# Ribosome biogenesis regulatory protein (RRS1), Sus scrofa

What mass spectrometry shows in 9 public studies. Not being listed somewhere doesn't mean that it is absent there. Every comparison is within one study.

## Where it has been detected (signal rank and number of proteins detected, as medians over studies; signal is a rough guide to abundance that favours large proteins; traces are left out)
* pancreatic ductal organoids	#1300 of 8300 (1 study)
* pancreas	#2800 of 6500 (2 studies, 2300 to 3300)
* anterior pituitary cells	#2900 of 6400 (1 study)
* jejunum	#2300 of 3500 (1 study)
* liver	#3000 of 5600 (1 study)
* endometrium	#3500 of 5100 (1 study)
* lung	#4000 of 6100 (1 study)

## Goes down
* 240 days vs 60 days of age, in backfat of Ningxiang barrow pigs: 1.4x (n=3)